Ribosomal RNA-processing protein 43 (Exosc8) in Rattus norvegicus

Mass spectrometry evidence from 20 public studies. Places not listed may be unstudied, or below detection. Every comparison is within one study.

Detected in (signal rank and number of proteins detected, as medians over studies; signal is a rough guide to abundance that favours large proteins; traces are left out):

  heart primordium | rank 2000 of 7200 (1 study)
  primitive heart tube | rank 2200 of 7100 (1 study)
  PC12 cells | rank 1900 of 3700 (2 studies, 1400 to 2400)
  testis | rank 2600 of 5600 (1 study)
  spinal cord | rank 3100 of 7100 (1 study)
  lung | rank 3300 of 7600 (2 studies, 3200 to 3400)
  atrial cardiomyocytes | rank 2500 of 4400 (1 study)
  spermatocytes | rank 2500 of 4300 (1 study)
  oligodendrocyte precursor cells | rank 2200 of 3400 (1 study)
  thymus | rank 2400 of 3800 (1 study)
  kidney | rank 3600 of 7300 (3 studies, 3300 to 5500)
  NR8383 cells | rank 3200 of 6000 (1 study)
  INS-1 cells | rank 3000 of 5000 (1 study)
  bone marrow mesenchymal stromal cells | rank 3900 of 7300 (1 study)
  glomerulus | rank 3600 of 6200 (1 study)
  neurointermediate lobe of pituitary | rank 4500 of 7400 (2 studies, 3900 to 5200)
  INS-1E cells | rank 5400 of 10000 (1 study)

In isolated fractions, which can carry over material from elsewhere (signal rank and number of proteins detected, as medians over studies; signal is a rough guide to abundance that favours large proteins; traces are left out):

  INS-1E cells, nucleus | rank 2300 of 9300 (1 study)

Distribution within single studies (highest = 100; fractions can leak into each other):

  fractions of INS-1E cells: nucleus 100, whole 20, cytoplasm 16, membranes 16

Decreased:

  angiotumoroid (tumor cells plus microvascular fragments) vs microvascular fragment spheroid [angiotumoroids of primary rat breast tumor cells co-cultured with adipose-derived microvascular fragments in low-attachment culture vs spheroids of rat adipose-derived microvascular fragments grown in low-attachment culture]: 1.8x (n=4)

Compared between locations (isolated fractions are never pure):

  cytoplasm vs total lysate [Rattus norvegicus INS-1E cells]: 1.6x lower (n=3)
  membrane fraction vs total lysate [Rattus norvegicus INS-1E cells]: 1.5x lower (n=3)
  nucleus vs total lysate [Rattus norvegicus INS-1E cells]: 4.6x higher (n=3)
  testis vs kidney [Rattus norvegicus]: 1.9x higher (n=4)